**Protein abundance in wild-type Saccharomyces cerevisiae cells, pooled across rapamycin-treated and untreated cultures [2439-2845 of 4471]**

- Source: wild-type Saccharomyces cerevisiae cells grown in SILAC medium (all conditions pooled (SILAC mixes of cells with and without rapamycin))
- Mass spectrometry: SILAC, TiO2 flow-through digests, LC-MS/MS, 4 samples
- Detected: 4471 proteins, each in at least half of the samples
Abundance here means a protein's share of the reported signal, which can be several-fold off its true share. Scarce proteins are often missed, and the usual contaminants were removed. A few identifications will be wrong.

rank,symbol,accession,description,amount (ppm),seen in
2439,OTU2,P38747,OTU domain-containing protein 2,17,4/4
2440,YCR016W,P25617,Uncharacterized protein YCR016W,17,4/4
2441,CRH1,P53301,Congo red hypersensitive protein 1,17,4/4
2442,MRC1,P25588,Mediator of replication checkpoint protein 1,17,4/4
2443,UBX5,Q06682,UBX domain-containing protein 5,17,4/4
2444,TSA2,Q04120,Peroxiredoxin TSA2,17,4/4
2445,PBP2,P38151,PAB1-binding protein 2,17,4/4
2446,REI1,P38344,Cytoplasmic 60S subunit biogenesis factor REI1,17,4/4
2447,SYO1,Q07395,Synchronized import protein 1,17,4/4
2448,BUG1,Q12191,Binder of USO1 and GRH1 protein 1,17,4/4
2449,CAC2,Q04199,Chromatin assembly factor 1 subunit B,17,4/4
2450,REP2,P03872,Partitioning protein REP2,17,4/4
2451,IGO2,Q9P305,mRNA stability protein IGO2,17,4/4
2452,DIP5,P53388,Dicarboxylic amino acid permease,17,4/4
2453,TY3B-I/TY3B-G,Q7LHG5,Transposon Ty3-I Gag-Pol polyprotein,17,4/4
2454,POP2,P39008,Poly(A) ribonuclease POP2,17,4/4
2455,YIP1,P53039,Protein transport protein YIP1,17,4/4
2456,AXL2,P38928,Axial budding pattern protein 2,17,4/4
2457,SNU71,P53207,U1 small nuclear ribonucleoprotein component SNU71,17,4/4
2458,ATG20,Q07528,Autophagy-related protein 20,17,4/4
2459,NBR9,Q08954,Endonuclease NBR9,17,4/4
2460,DPB2,P24482,DNA polymerase epsilon subunit B,17,4/4
2461,RPO41,P13433,"DNA-directed RNA polymerase, mitochondrial",16,4/4
2462,RIC1,P40395,Guanine nucleotide exchange factor subunit RIC1,16,4/4
2463,PIR1,Q03178,Cell wall mannoprotein PIR1,16,4/4
2464,TAF4,P50105,Transcription initiation factor TFIID subunit 4,16,4/4
2465,YJR154W,P47181,Uncharacterized protein YJR154W,16,4/4
2466,SRP102,P36057,Signal recognition particle receptor subunit beta,16,4/4
2467,DIA4,P38705,"Serine--tRNA ligase, mitochondrial",16,3/4
2468,NUP49,Q02199,Nucleoporin NUP49/NSP49,16,4/4
2469,BIG1,P38813,Protein BIG1,16,4/4
2470,KSP1,P38691,Serine/threonine-protein kinase KSP1,16,4/4
2471,EPL1,P43572,Enhancer of polycomb-like protein 1,16,4/4
2472,TAH11,P47112,Cell division cycle protein CDT1,16,4/4
2473,PSY2,P40164,Serine/threonine-protein phosphatase 4 regulatory subunit 3,16,4/4
2474,SAM3,Q08986,S-adenosylmethionine permease SAM3,16,4/4
2475,SOK2,P53438,Protein SOK2,16,4/4
2476,RBA50,Q04418,RNA polymerase II-associated protein RBA50,16,4/4
2477,RNH202,Q05635,Ribonuclease H2 subunit B,16,4/4
2478,FUS3,P16892,Mitogen-activated protein kinase FUS3,16,4/4
2479,MRX12,P47084,MIOREX complex component 12,16,4/4
2480,DCS2,Q12123,Inactive diphosphatase DCS2,16,4/4
2481,NAF1,P53919,H/ACA ribonucleoprotein complex non-core subunit NAF1,16,4/4
2482,RNY1,Q02933,Ribonuclease T2-like,16,4/4
2483,TDA1,Q03533,Serine/threonine-protein kinase TDA1,16,4/4
2484,TFC4,P33339,Transcription factor tau 131 kDa subunit,16,4/4
2485,UBR2,Q07963,E3 ubiquitin-protein ligase UBR2,16,4/4
2486,CUZ1,P53899,CDC48-associated ubiquitin-like/zinc finger protein 1,16,4/4
2487,PHO81,P17442,Phosphate system positive regulatory protein PHO81,16,4/4
2488,TAH18,Q12181,NADPH-dependent diflavin oxidoreductase 1,16,4/4
2489,MST1,P07236,"Threonine--tRNA ligase, mitochondrial",16,4/4
2490,HUB1,Q6Q546,Ubiquitin-like modifier HUB1,16,4/4
2491,HSL7,P38274,Protein arginine N-methyltransferase HSL7,16,4/4
2492,ADD37,Q03233,Alpha1-proteinase inhibitor-degradation deficient protein 37,16,4/4
2493,UNG1,P12887,Uracil-DNA glycosylase,16,4/4
2494,SMX3,P54999,Small nuclear ribonucleoprotein F,16,3/4
2495,SHO1,P40073,High osmolarity signaling protein SHO1,16,4/4
2496,DFM1,Q12743,DER1-like family member protein 1,16,4/4
2497,RRP40,Q08285,Exosome complex component RRP40,16,4/4
2498,MEH1,Q02205,Protein MEH1,16,4/4
2499,YGL117W,P53133,Uncharacterized protein YGL117W,16,4/4
2500,NQM1,P53228,Transaldolase NQM1,16,4/4
2501,YGL140C,P53120,Uncharacterized membrane protein YGL140C,16,4/4
2502,SMD3,P43321,Small nuclear ribonucleoprotein Sm D3,16,4/4
2503,EXO70,P19658,Exocyst complex component EXO70,16,4/4
2504,RQT4,P36119,RQC trigger complex subunit RQT4,16,4/4
2505,TRM9,P49957,tRNA (carboxymethyluridine(34)-5-O)-methyltransferase,16,4/4
2506,PEP12,P32854,Syntaxin PEP12,16,4/4
2507,CYC3,P06182,Holocytochrome-c synthase,16,4/4
2508,MDS3,P53094,Negative regulator of sporulation MDS3,16,4/4
2509,ADI1,Q03677,Acireductone dioxygenase,15,4/4
2510,RKM1,Q08961,Ribosomal lysine N-methyltransferase 1,15,4/4
2511,HDA2,Q06629,HDA1 complex subunit 2,15,4/4
2512,SEC12,P11655,Guanine nucleotide-exchange factor SEC12,15,4/4
2513,IRR1,P40541,Cohesin subunit SCC3,15,4/4
2514,PDE1,P22434,"3',5'-cyclic-nucleotide phosphodiesterase 1",15,4/4
2515,RGR1,P19263,Mediator of RNA polymerase II transcription subunit 14,15,4/4
2516,TRS120,Q04183,Trafficking protein particle complex II-specific subunit 120,15,4/4
2517,CAB3,P36076,Coenzyme A biosynthesis protein 3,15,4/4
2518,YOR020W-A,Q3E824,Uncharacterized protein YOR020W-A,15,4/4
2519,SAC3,P46674,Nuclear mRNA export protein SAC3,15,4/4
2520,MRPL25,P23369,Large ribosomal subunit protein mL59,15,4/4
2521,RER2,P35196,Dehydrodolichyl diphosphate synthase complex subunit RER2,15,4/4
2522,MRPS17,Q03246,Small ribosomal subunit protein uS17m,15,4/4
2523,YPR089W,O13585,Dilute domain-containing protein YPR089W,15,4/4
2524,CDC36,P06100,General negative regulator of transcription subunit 2,15,4/4
2525,COS3/COS2/YIR043C,P0CX13,Protein COS3,15,4/4
2526,USA1,Q03714,U1 SNP1-associating protein 1,15,4/4
2527,CFT1,Q06632,Protein CFT1,15,4/4
2528,YBR096W,P38256,Probable thioesterase YBR096W,15,4/4
2529,COX15,P40086,Heme A synthase COX15,15,4/4
2530,HPM1,P40481,Histidine protein methyltransferase 1,15,4/4
2531,MTF2,P10849,Mitochondrial translation factor 2,15,4/4
2532,DEG1,P31115,tRNA pseudouridine(38/39) synthase,15,3/4
2533,FAL1,Q12099,ATP-dependent RNA helicase FAL1,15,3/4
2534,VPS68,Q12016,Vacuolar protein sorting-associated protein 68,15,4/4
2535,HPR1,P17629,THO complex subunit HPR1,15,4/4
2536,HTL1,Q9URQ5,High temperature lethal protein 1,15,4/4
2537,JIP4,Q03361,Uncharacterized protein JIP4,15,3/4
2538,MOT3,P54785,Transcriptional activator/repressor MOT3,15,4/4
2539,STB5,P38699,Protein STB5,15,4/4
2540,SAK1,P38990,SNF1-activating kinase 1,15,3/4
2541,MRPL13,Q02204,Large ribosomal subunit protein mL50,15,4/4
2542,BET4,Q00618,Geranylgeranyl transferase type-2 subunit alpha,15,4/4
2543,GPN3,Q06543,GPN-loop GTPase 3,15,4/4
2544,TCO89,Q08921,Target of rapamycin complex 1 subunit TCO89,15,4/4
2545,OXR1,Q08952,Oxidation resistance protein 1,15,4/4
2546,PSR1,Q07800,Phosphatase PSR1,15,4/4
2547,MUM2,P38236,Protein MUM2,15,4/4
2548,HUL5,P53119,E3 ubiquitin-protein ligase HUL5,15,4/4
2549,YUH1,P35127,Ubiquitin carboxyl-terminal hydrolase YUH1,15,4/4
2550,TPO4,Q12256,Polyamine transporter 4,15,4/4
2551,MRP49,P32388,Large ribosomal subunit protein mL61,15,4/4
2552,TFB2,Q02939,General transcription and DNA repair factor IIH subunit TFB2,15,4/4
2553,KAP120,Q02932,Importin beta-like protein KAP120,15,4/4
2554,TAZ1,Q06510,Tafazzin,15,4/4
2555,TFG2,P41896,Transcription initiation factor IIF subunit beta,15,4/4
2556,ATG33,Q06485,Autophagy-related protein 33,15,4/4
2557,COQ4,O13525,"Ubiquinone biosynthesis protein COQ4, mitochondrial",15,4/4
2558,MED4,Q12343,Mediator of RNA polymerase II transcription subunit 4,15,4/4
2559,MIT1,P40002,Transcriptional regulator MIT1,15,4/4
2560,TOM7,P53507,Mitochondrial import receptor subunit TOM7,15,4/4
2561,COQ9,Q05779,"Ubiquinone biosynthesis protein COQ9, mitochondrial",15,4/4
2562,TLG2,Q08144,t-SNARE affecting a late Golgi compartment protein 2,15,4/4
2563,IBA57,P47158,"Iron-sulfur cluster assembly factor IBA57, mitochondrial",15,4/4
2564,POM34,Q12445,Nucleoporin POM34,14,4/4
2565,MED7,Q08278,Mediator of RNA polymerase II transcription subunit 7,14,4/4
2566,YPT32,P51996,GTP-binding protein YPT32/YPT11,14,4/4
2567,SMX2,P40204,Small nuclear ribonucleoprotein G,14,4/4
2568,MPD1,Q12404,Protein disulfide-isomerase MPD1,14,4/4
2569,SPC19,Q03954,DASH complex subunit SPC19,14,4/4
2570,DUN1,P39009,DNA damage response protein kinase DUN1,14,4/4
2571,PRP4,P20053,U4/U6 small nuclear ribonucleoprotein PRP4,14,2/4
2572,LRG1,P35688,Rho-GTPase-activating protein LRG1,14,4/4
2573,TMT1,P32643,Trans-aconitate 3-methyltransferase,14,4/4
2574,BUL1,P48524,Ubiquitin ligase-binding protein BUL1,14,4/4
2575,FKH2,P41813,Fork head protein homolog 2,14,4/4
2576,AVT7,P40501,Vacuolar amino acid transporter 7,14,4/4
2577,SPE4,Q12455,Spermine synthase SPE4,14,4/4
2578,MSH1,P25846,"DNA mismatch repair protein MSH1, mitochondrial",14,4/4
2579,BDP1,P46678,Transcription factor TFIIIB component B'',14,4/4
2580,WTM2,Q12206,Transcriptional modulator WTM2,14,4/4
2581,CBK1,P53894,Serine/threonine-protein kinase CBK1,14,4/4
2582,SED5,Q01590,Integral membrane protein SED5,14,4/4
2583,YRB30,P53107,Ran-specific GTPase-activating protein 30,14,4/4
2584,AGP1,P25376,General amino acid permease AGP1,14,4/4
2585,ARA2,Q04212,D-arabinose 1-dehydrogenase,14,4/4
2586,RPP1,P38786,Ribonuclease P/MRP protein subunit RPP1,14,4/4
2587,COA1,P40452,Cytochrome c oxidase assembly factor 1,14,4/4
2588,MTR10,Q99189,mRNA transport regulator MTR10,14,4/4
2589,AIM10,P39965,"Probable proline--tRNA ligase, mitochondrial",14,4/4
2590,FCF1,Q05498,rRNA-processing protein FCF1,14,4/4
2591,CAF40,P53829,Protein CAF40,14,4/4
2592,SPB4,P25808,ATP-dependent rRNA helicase SPB4,14,4/4
2593,SOK1,P40317,Protein SOK1,14,4/4
2594,DPP1,Q05521,Diacylglycerol pyrophosphate phosphatase 1,14,4/4
2595,MFT1,P33441,THO complex subunit MFT1,14,4/4
2596,CAF4,P36130,CCR4-associated factor 4,14,4/4
2597,KAP122,P32767,Importin beta-like protein KAP122,14,4/4
2598,MXR2,P25566,Peptide methionine sulfoxide reductase 2,14,4/4
2599,YGR237C,P50089,Uncharacterized protein YGR237C,14,4/4
2600,BCS1,P32839,Mitochondrial chaperone BCS1,14,4/4
2601,DOT6,P40059,Transcriptional regulatory protein DOT6,14,4/4
2602,MSC3,Q05812,Meiotic sister-chromatid recombination protein 3,14,4/4
2603,LDB19,Q12502,Protein LDB19,14,3/4
2604,FAB1,P34756,1-phosphatidylinositol 3-phosphate 5-kinase FAB1,14,4/4
2605,BSP1,Q06604,F-actin capping regulator BSP1,14,4/4
2606,JAC1,P53193,"J-type co-chaperone JAC1, mitochondrial",14,4/4
2607,NCS6,P53088,Cytoplasmic tRNA 2-thiolation protein 1,14,4/4
2608,YNL040W,P53960,Putative alanyl-tRNA editing protein alaX,14,4/4
2609,NHP10,Q03435,Non-histone protein 10,14,4/4
2610,BOI1,P38041,BEM1-interacting protein 1,14,4/4
2611,AIF1,P52923,Apoptosis-inducing factor 1,14,4/4
2612,PET191,Q02772,Mitochondrial protein PET191,14,4/4
2613,MRPL51,Q06090,Large ribosomal subunit protein mL43,14,4/4
2614,UBP13,P38187,Ubiquitin carboxyl-terminal hydrolase 13,14,3/4
2615,PNT1,P38969,"Pentamidine resistance factor, mitochondrial",14,4/4
2616,ISU1,Q03020,"Iron sulfur cluster assembly protein 1, mitochondrial",14,4/4
2617,STE13,P33894,Dipeptidyl aminopeptidase A,13,4/4
2618,MRPS9,P38120,Small ribosomal subunit protein uS9m,13,4/4
2619,FBP26,P32604,"Fructose-2,6-bisphosphatase",13,4/4
2620,THI6,P41835,Thiamine biosynthetic bifunctional enzyme,13,4/4
2621,YDL085C-A,Q3E7B7,SERF-like protein YDL085C-A,13,4/4
2622,MPS3,P47069,Spindle pole body assembly component MPS3,13,4/4
2623,TRI1,Q05024,Protein TRI1,13,4/4
2624,CTK1,Q03957,CTD kinase subunit alpha,13,4/4
2625,RSC30,P38781,Chromatin structure-remodeling complex protein RSC30,13,4/4
2626,YLR460C,P54007,Uncharacterized protein YLR460C,13,4/4
2627,CTF18,P49956,Chromosome transmission fidelity protein 18,13,4/4
2628,PER33,Q12144,Pore and endoplasmic reticulum protein of 33 kDa,13,4/4
2629,CFD1,P40558,Cytosolic Fe-S cluster assembly factor CFD1,13,4/4
2630,SOL4,P53315,6-phosphogluconolactonase 4,13,4/4
2631,AIM18,P38884,"Altered inheritance of mitochondria protein 18, mitochondrial",13,4/4
2632,DCR2,Q05924,Phosphatase DCR2,13,4/4
2633,TRS33,Q99394,Trafficking protein particle complex subunit 33,13,4/4
2634,STB3,Q12427,Protein STB3,13,4/4
2635,HDA3,Q06623,HDA1 complex subunit 3,13,4/4
2636,MSD1,P15179,"Aspartate--tRNA ligase, mitochondrial",13,4/4
2637,MSW1,P04803,"Tryptophan--tRNA ligase, mitochondrial",13,4/4
2638,DEP1,P31385,Transcriptional regulatory protein DEP1,13,4/4
2639,CSC1,Q06538,Calcium permeable stress-gated cation channel 1,13,4/4
2640,MDL2,P33311,"ATP-dependent permease MDL2, mitochondrial",13,4/4
2641,BEM1,P29366,Bud emergence protein 1,13,4/4
2642,SKI7,Q08491,Superkiller protein 7,13,4/4
2643,HNT2,P49775,Bis(5'-adenosyl)-triphosphatase,13,4/4
2644,PLP1,Q04004,Phosducin-like protein 1,13,4/4
2645,PMS1,P14242,DNA mismatch repair protein PMS1,13,4/4
2646,MHO1,P47085,MEMO1 family protein MHO1,13,4/4
2647,CST6,P40535,ATF/CREB activator 2,13,4/4
2648,MCT1,Q12283,"Malonyl CoA-acyl carrier protein transacylase, mitochondrial",13,4/4
2649,STE12,P13574,Protein STE12,13,4/4
2650,YLL032C,Q07834,KH domain-containing protein YLL032C,13,4/4
2651,IMP2',P32351,Sugar utilization regulatory protein IMP2,13,4/4
2652,RCO1,Q04779,Transcriptional regulatory protein RCO1,13,4/4
2653,TES1,P41903,Peroxisomal acyl-coenzyme A thioester hydrolase 1,13,4/4
2654,CMC2,Q3E7A4,COX assembly mitochondrial protein 2,13,4/4
2655,MSB1,P21339,Morphogenesis-related protein MSB1,13,4/4
2656,YPK2,P18961,Serine/threonine-protein kinase YPK2/YKR2,13,4/4
2657,HCS1,P34243,DNA polymerase alpha-associated DNA helicase A,13,4/4
2658,KCC4,P25389,Probable serine/threonine-protein kinase KCC4,13,4/4
2659,MUK1,Q02866,Protein MUK1,13,4/4
2660,YOR111W,Q99210,dTTP/UTP pyrophosphatase,13,4/4
2661,LPL1,Q08448,Lipid droplet phospholipase 1,13,4/4
2662,YER034W,P40022,Uncharacterized protein YER034W,13,4/4
2663,SMC2,P38989,Structural maintenance of chromosomes protein 2,13,4/4
2664,EFR3,Q03653,Protein EFR3,13,3/4
2665,PAM17,P36147,"Presequence translocated-associated motor subunit PAM17, mitochondrial",13,4/4
2666,MOG1,P47123,Nuclear import protein MOG1,13,4/4
2667,SOP4,P39543,Protein SOP4,13,4/4
2668,SNF5,P18480,SWI/SNF chromatin-remodeling complex subunit SNF5,13,4/4
2669,ZIM17,P42844,Mitochondrial protein import protein ZIM17,13,4/4
2670,MSI1,P13712,Histone-binding protein MSI1,13,4/4
2671,BRE2,P43132,COMPASS component BRE2,13,4/4
2672,YSC84,P32793,Protein YSC84,13,4/4
2673,PGD1,P40356,Mediator of RNA polymerase II transcription subunit 3,13,4/4
2674,RAD6,P06104,Ubiquitin-conjugating enzyme E2 2,13,2/4
2675,SDH3,P33421,"Succinate dehydrogenase [ubiquinone] cytochrome b subunit, mitochondrial",12,4/4
2676,OPT1,P40897,Oligopeptide transporter 1,12,4/4
2677,VID22,Q05934,Vacuolar import and degradation protein 22,12,4/4
2678,HYM1,P32464,Protein HYM1,12,4/4
2679,NRP1,P32770,Putative RNA-binding protein involved in heterochromatin assembly,12,4/4
2680,DSE3,Q08729,Protein DSE3,12,3/4
2681,VPS75,P53853,Vacuolar protein sorting-associated protein 75,12,4/4
2682,NMA2,P53204,Nicotinamide/nicotinic acid mononucleotide adenylyltransferase 2,12,4/4
2683,SUR2,P38992,Sphingolipid C4-hydroxylase SUR2,12,4/4
2684,ULP1,Q02724,Ubiquitin-like-specific protease 1,12,4/4
2685,PTC1,P35182,Protein phosphatase 2C homolog 1,12,4/4
2686,SLS1,P42900,"Sigma-like sequence protein 1, mitochondrial",12,4/4
2687,SIM1,P40472,Probable secreted beta-glucosidase SIM1,12,4/4
2688,MLH1,P38920,DNA mismatch repair protein MLH1,12,4/4
2689,YKL023W,P36103,Uncharacterized protein YKL023W,12,4/4
2690,MRM1,P25270,"rRNA methyltransferase 1, mitochondrial",12,4/4
2691,PDR17,P53844,Phosphatidylinositol transfer protein PDR17,12,4/4
2692,YBR287W,P38355,Uncharacterized transporter YBR287W,12,4/4
2693,SKT5,P34226,Chitin synthase regulator SKT5,12,4/4
2694,TSR3,Q12094,18S rRNA aminocarboxypropyltransferase,12,4/4
2695,MSL5,Q12186,Branchpoint-bridging protein,12,4/4
2696,SDH5,Q08230,"Succinate dehydrogenase assembly factor 2, mitochondrial",12,3/4
2697,PRP21,P32524,Pre-mRNA-splicing factor PRP21,12,4/4
2698,RCM1,P53972,25S rRNA (cytosine(2278)-C(5))-methyltransferase,12,4/4
2699,BOL1,Q3E793,BolA-like protein 1,12,4/4
2700,MRPL24,P36525,Large ribosomal subunit protein bL28m,12,4/4
2701,YIP4,P53093,Protein YIP4,12,4/4
2702,YNG2,P38806,Chromatin modification-related protein YNG2,12,3/4
2703,YCL012C,Q8J0M4,UPF0357 protein YCL012C,12,4/4
2704,RHO2,P06781,GTP-binding protein RHO2,12,4/4
2705,RRT2,P38332,Diphthine methyltransferase,12,4/4
2706,ALG5,P40350,Dolichyl-phosphate beta-glucosyltransferase,12,4/4
2707,MPE1,P35728,Protein MPE1,12,4/4
2708,IMG2,P25642,Large ribosomal subunit protein mL49,12,4/4
2709,YLL054C,Q12244,Uncharacterized transcriptional regulatory protein YLL054C,12,4/4
2710,JJJ1,P53863,J protein JJJ1,12,4/4
2711,SWP82,P43554,SWI/SNF global transcription activator complex subunit SWP82,12,4/4
2712,ISU2,Q12056,"Iron sulfur cluster assembly protein 2, mitochondrial",12,4/4
2713,NKP1,Q12493,Inner kinetochore subunit NKP1,12,4/4
2714,BUR6,P40096,Negative cofactor 2 complex subunit alpha,12,4/4
2715,TIM21,P53220,Mitochondrial import inner membrane translocase subunit TIM21,12,4/4
2716,FPK1,P53739,Flippase kinase 1,12,4/4
2717,HOB2,Q06116,Protein YPR117W,12,4/4
2718,FAU1,P40099,5-formyltetrahydrofolate cyclo-ligase,12,4/4
2719,PEX1,P24004,Peroxisomal ATPase PEX1,12,4/4
2720,SRB8,P25648,Mediator of RNA polymerase II transcription subunit 12,12,4/4
2721,RMD1,Q03441,Sporulation protein RMD1,12,4/4
2722,YEH2,Q07950,Sterol esterase 2,12,4/4
2723,MRPL49,P40858,Large ribosomal subunit protein bL21m,12,4/4
2724,ADH4,P10127,Alcohol dehydrogenase 4,12,4/4
2725,STR2,P47164,Cystathionine gamma-synthase,12,4/4
2726,MIX14,Q04341,Mitochondrial intermembrane space cysteine motif-containing protein MIX14,12,4/4
2727,DGR2,P32330,2-deoxy-glucose resistant protein 2,12,4/4
2728,POL31,P46957,DNA polymerase delta small subunit,12,4/4
2729,TVP18,Q04767,Golgi apparatus membrane protein TVP18,12,4/4
2730,ACK1,Q07622,Activator of C kinase protein 1,12,4/4
2731,RIB2,Q12362,Bifunctional protein RIB2,12,3/4
2732,LOS1,P33418,Exportin-T,12,4/4
2733,RGC1,Q06108,Regulator of the glycerol channel 1,12,4/4
2734,OTU1,P43558,Ubiquitin thioesterase OTU1,12,4/4
2735,TEL1,P38110,Serine/threonine-protein kinase TEL1,12,4/4
2736,GYP1,Q08484,GTPase-activating protein GYP1,12,4/4
2737,SEG2,P34250,Eisosome protein SEG2,12,4/4
2738,TRM13,Q12383,tRNA:m(4)X modification enzyme TRM13,12,4/4
2739,BYE1,P36106,Transcription factor BYE1,12,4/4
2740,CMC1,P36064,COX assembly mitochondrial protein,12,4/4
2741,FLC3,P53121,Putative flavin carrier protein 3,12,4/4
2742,MTR3,P48240,Exosome complex component MTR3,12,4/4
2743,CEM1,P39525,3-oxoacyl-[acyl-carrier-protein] synthase homolog,12,4/4
2744,YER079W,P40052,Uncharacterized protein YER079W,12,2/4
2745,GYP7,P48365,GTPase-activating protein GYP7,12,4/4
2746,ALR1,Q08269,Magnesium transporter ALR1,11,4/4
2747,VSB1,P53273,Vacuolar basic amino acid transporter VSB1,11,4/4
2748,MIP1,P15801,DNA polymerase gamma,11,4/4
2749,YAP1802,P53309,Clathrin coat assembly protein AP180B,11,4/4
2750,OMA1,P36163,Mitochondrial metalloendopeptidase OMA1,11,4/4
2751,ATP12,P22135,"Protein ATP12, mitochondrial",11,4/4
2752,SPC25,P40014,Kinetochore protein SPC25,11,3/4
2753,QCR6,P00127,"Cytochrome b-c1 complex subunit 6, mitochondrial",11,4/4
2754,BCD1,P38772,Box C/D snoRNA protein 1,11,4/4
2755,RKM5,Q12367,Ribosomal lysine N-methyltransferase 5,11,4/4
2756,RMD8,P43620,Sporulation protein RMD8,11,4/4
2757,PHR1,P05066,"Deoxyribodipyrimidine photo-lyase, mitochondrial",11,3/4
2758,RTK1,Q12100,Probable serine/threonine-protein kinase RTK1,11,4/4
2759,RAD3,P06839,General transcription and DNA repair factor IIH helicase subunit XPD/RAD3,11,4/4
2760,TSR2,Q06672,Pre-rRNA-processing protein TSR2,11,4/4
2761,TLG1,Q03322,t-SNARE affecting a late Golgi compartment protein 1,11,4/4
2762,PTP1,P25044,Tyrosine-protein phosphatase 1,11,4/4
2763,RRN6,P32786,RNA polymerase I-specific transcription initiation factor RRN6,11,2/4
2764,ECM5,Q03214,Protein ECM5,11,4/4
2765,SEC11,P15367,Signal peptidase complex catalytic subunit SEC11,11,4/4
2766,NAM8,Q00539,Protein NAM8,11,4/4
2767,PAM18,Q07914,Mitochondrial import inner membrane translocase subunit TIM14,11,3/4
2768,VNX1,P42839,Low affinity vacuolar monovalent cation/H(+) antiporter,11,4/4
2769,NAS2,P40555,Probable 26S proteasome regulatory subunit p27,11,4/4
2770,RAX1,Q08760,Bud site selection protein RAX1,11,4/4
2771,MTR2,P34232,mRNA transport regulator MTR2,11,4/4
2772,MRP20,P32387,Large ribosomal subunit protein uL23m,11,4/4
2773,NBP2,Q12163,NAP1-binding protein 2,11,4/4
2774,YBR138C,P38277,Uncharacterized protein YBR138C,11,3/4
2775,CAN1,P04817,Arginine permease CAN1,11,4/4
2776,GAT1,P43574,Transcriptional regulatory protein GAT1,11,4/4
2777,YOL107W,Q12239,Transmembrane protein 115 homolog,11,4/4
2778,NSG2,P53898,Protein NSG2,11,4/4
2779,PDR3,P33200,Transcription factor PDR3,11,3/4
2780,MAK10,Q02197,"N-alpha-acetyltransferase 35, NatC auxiliary subunit",11,4/4
2781,IOC4,Q04213,ISWI one complex protein 4,11,4/4
2782,YDR415C,Q04033,Probable aminopeptidase YDR415C,11,4/4
2783,MED11,Q99278,Mediator of RNA polymerase II transcription subunit 11,11,4/4
2784,HSL1,P34244,Probable serine/threonine-protein kinase HSL1,11,4/4
2785,TIP41,Q12199,Type 2A phosphatase activator TIP41,11,4/4
2786,YHR045W,P38775,Putative uncharacterized protein YHR045W,11,4/4
2787,CRT10,Q08226,Protein CRT10,11,4/4
2788,YAP1,P19880,AP-1-like transcription factor YAP1,11,4/4
2789,YBR225W,P38321,Uncharacterized protein YBR225W,11,4/4
2790,YFR018C,P43599,Uncharacterized protein YFR018C,11,4/4
2791,ALG1,P16661,Chitobiosyldiphosphodolichol beta-mannosyltransferase,11,4/4
2792,YMR102C,Q03177,WD repeat-containing protein YMR102C,11,4/4
2793,YBP1,P38315,YAP1-binding protein 1,11,4/4
2794,MSB2,P32334,Signaling mucin MSB2,11,2/4
2795,MIC26,P50087,MICOS subunit MIC26,11,4/4
2796,YHR122W,P38829,MIP18 family protein YHR122W,11,4/4
2797,ARF3,P40994,ADP-ribosylation factor 3,11,4/4
2798,DUO1,P53168,DASH complex subunit DUO1,11,4/4
2799,DYN3,Q04949,Cytoplasmic dynein intermediate light chain DYN3,11,3/4
2800,TFA1,P36100,Transcription initiation factor IIE subunit alpha,11,4/4
2801,ESC2,Q06340,Protein ESC2,11,4/4
2802,PNG1,Q02890,Peptide-N(4)-(N-acetyl-beta-glucosaminyl)asparagine amidase,11,4/4
2803,PRI2,P20457,DNA primase large subunit,11,4/4
2804,SPC42,P36094,Spindle pole body component SPC42,11,4/4
2805,YLR108C,Q12259,BTB/POZ domain-containing protein YLR108C,11,4/4
2806,SSL2,Q00578,General transcription and DNA repair factor IIH helicase/translocase subunit XPB/SSL2,11,4/4
2807,COG8,Q04632,Conserved oligomeric Golgi complex subunit 8,11,4/4
2808,SPT2,P06843,Protein SPT2,11,4/4
2809,GAL11,P19659,Mediator of RNA polymerase II transcription subunit 15,11,4/4
2810,ERG7,P38604,Lanosterol synthase ERG7,11,4/4
2811,YEL043W,P32618,Uncharacterized protein YEL043W,11,2/4
2812,CCH1,P50077,Calcium-channel protein CCH1,11,4/4
2813,PEX11,Q12462,Peroxisomal membrane protein PMP27,11,4/4
2814,AIM36,Q03798,"Altered inheritance of mitochondria protein 36, mitochondrial",11,4/4
2815,ODC2,Q99297,Mitochondrial 2-oxodicarboxylate carrier 2,11,4/4
2816,ERG28,P40030,Ergosterol biosynthetic protein 28,11,4/4
2817,YCS4,Q06156,Condensin complex subunit 1,11,4/4
2818,YML096W,Q04489,Asparagine synthetase domain-containing protein YML096W,11,4/4
2819,GEP7,P53171,"Genetic interactor of prohibitin 7, mitochondrial",11,4/4
2820,MIG1,P27705,Regulatory protein MIG1,11,4/4
2821,RIM11,P38615,Serine/threonine-protein kinase RIM11/MSD1,11,4/4
2822,PDC2,P32896,Protein PDC2,11,4/4
2823,INP54,Q08227,"Phosphatidylinositol 4,5-bisphosphate 5-phosphatase INP54",11,4/4
2824,DFR1,P07807,Dihydrofolate reductase,11,4/4
2825,CWC2,Q12046,Pre-mRNA-splicing factor CWC2,11,4/4
2826,MRP13,P12686,Small ribosomal subunit protein mS27,10,4/4
2827,PTP3,P40048,Tyrosine-protein phosphatase 3,10,4/4
2828,SPC24,Q04477,Kinetochore protein SPC24,10,4/4
2829,SGD1,Q06132,Suppressor of glycerol defect protein 1,10,4/4
2830,EAF1,Q06337,Chromatin modification-related protein EAF1,10,4/4
2831,IRC5,P43610,Uncharacterized ATP-dependent helicase IRC5,10,4/4
2832,MED6,P38782,Mediator of RNA polymerase II transcription subunit 6,10,4/4
2833,GCR2,Q01722,Glycolytic genes transcriptional activator GCR2,10,4/4
2834,RSM26,P47141,Small ribosomal subunit protein mS42,10,4/4
2835,ENT4,Q07872,Epsin-4,10,4/4
2836,EEB1,Q02891,Medium-chain fatty acid ethyl ester synthase/esterase 1,10,4/4
2837,TMN2,Q04562,Transmembrane 9 superfamily member 2,10,4/4
2838,HSH155,P49955,U2 snRNP component HSH155,10,4/4
2839,NYV1,Q12255,Vacuolar v-SNARE NYV1,10,4/4
2840,MNN14,P40355,Mannosyltransferase regulator 14,10,4/4
2841,RTG1,P32607,Retrograde regulation protein 1,10,4/4
2842,SAY1,P53324,Steryl acetyl hydrolase 1,10,4/4
2843,SNC1,P31109,Synaptobrevin homolog 1,10,4/4
2844,CLA4,P48562,Serine/threonine-protein kinase CLA4,10,4/4
2845,ASA1,Q06822,ASTRA-associated protein 1,10,3/4